**Homo sapiens NIPA2 Magnesium transporter NIPA2**

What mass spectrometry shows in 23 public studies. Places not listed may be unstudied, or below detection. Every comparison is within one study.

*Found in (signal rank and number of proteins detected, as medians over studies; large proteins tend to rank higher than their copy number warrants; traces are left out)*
WM239A cells; #2500 of 7200 (1 study)
OCI-AML3 cells; #1900 of 2900 (1 study)
OCI-AML2 cells; #1900 of 2700 (1 study)
foreskin fibroblasts; #4100 of 8800 (1 study)
embryonic stem cells; #4300 of 8900 (1 study)
embryoid bodies; #4300 of 8900 (1 study)
PSN1 cells; #4500 of 8900 (1 study)
Huh7 cells; #4400 of 7600 (1 study)
Huh7 cells (Homo sapiens with Severe acute respiratory syndrome coronavirus 2); #4600 of 7600 (1 study)
A549 cells (Homo sapiens with Influenza A virus); #4900 of 8600 (1 study)
293T cells; #4800 of 7600 (1 study)
293T cells (Homo sapiens with Severe acute respiratory syndrome coronavirus 2); #4900 of 7600 (1 study)
HT-1080 cells; #5800 of 8900 (1 study)
PANC-1 cells; #5900 of 8600 (1 study)

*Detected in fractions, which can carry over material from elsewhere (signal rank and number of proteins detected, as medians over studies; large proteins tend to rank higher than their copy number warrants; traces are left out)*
A549 cells, late endosomes (Homo sapiens with Influenza A virus); #1800 of 7200 (1 study)
metastatic melanoma tissue, extracellular vesicles; #1700 of 6000 (1 study)
A549 cells, early endosomes (Homo sapiens with Influenza A virus); #1900 of 7400 (1 study)

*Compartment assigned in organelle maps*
Golgi apparatus, including endosome and lysosome; HCC827 cells, MCF7 cells, NCI-H322 cells, U251 cells
golgi apparatus (UniProt gives cell membrane and early endosome); HEK293 cells

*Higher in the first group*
ancestral SARS-CoV-2 (3 days) vs not infected, in human Calu-3 lung adenocarcinoma cells: 1.4× (n=3)
STM METTL3 inhibitor vs DMSO, in cultured human cells: 1.4× (n=4)
day 1 vs day 0 of neuronal differentiation, in H9 human embryonic stem cells differentiating into induced neurons by NGN2 induction: 2.3× (n=2)
day 2 vs day 0 of neuronal differentiation, in H9 human embryonic stem cells differentiating into induced neurons by NGN2 induction: 1.8× (n=2)
MYLIP knockdown vs non-targeting control, in lysosomes isolated by Lyso-IP from human K562 CRISPRi cells (total lysosomal extract): 1.3× (n=3)
ATP6V1E1 knockdown vs non-targeting control, in lysosomes isolated by Lyso-IP from human K562 CRISPRi cells (total lysosomal extract): 1.6× (n=3)
reconditioning with whole blood vs decellularized, in tissue-engineered human veins: 2.4× (n=15)

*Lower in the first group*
embryoid body differentiation vs undifferentiated stem cells, in embryoid bodies differentiated from human H9 embryonic stem cells vs human H9 embryonic stem cells: 1.4× (n=3)
serum starvation (0.01% FBS, 1 day) vs complete medium, in proliferative early-passage human IMR90 lung fibroblasts: 1.5× (n=3)
differentiation day 1 (24 h) vs proliferating myoblasts (day -1), in immortalized human KM155C25 skeletal muscle satellite cells: 1.7× (n=3)
differentiation day 2 (48 h) vs proliferating myoblasts (day -1), in immortalized human KM155C25 skeletal muscle satellite cells: 1.6× (n=3)
wild-type COX4I1 cDNA vs empty vector, in mitochondria isolated from COX4I1-knockout human MOLM-13 leukemia cells: 1.3× (n=3)

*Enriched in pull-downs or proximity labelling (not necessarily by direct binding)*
x-alk-IAA probe with UV vs DMSO vehicle, in neutravidin pull-downs of clicked probe-labeled proteins from human epithelial cancer cells: quantified only in x-alk-IAA UV (n=4)
x-alk-IAA probe with UV vs without UV, in neutravidin pull-downs of clicked probe-labeled proteins from human epithelial cancer cells: quantified only in x-alk-IAA UV (n=4)
E273T envelope pull-down vs control pull-down, in anti-FLAG pull-downs from human HaCaT keratinocytes expressing FLAG-tagged dengue virus envelope protein: quantified only in HaCaT E273T (n=3)

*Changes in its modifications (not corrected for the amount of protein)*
Y328 tyrosine phosphorylation (Q8N8Q9): CSK inhibitor (15 min) vs DMSO, in human DOHH2 B-cell lymphoma cells: 1.8× lower (n=3)
Y328 tyrosine phosphorylation (Q8N8Q9): 3-IB-PP1 (15 min) vs DMSO, in human TMD8 B-cell lymphoma cells expressing analog-sensitive CSK-T266G: 1.8× higher (n=2)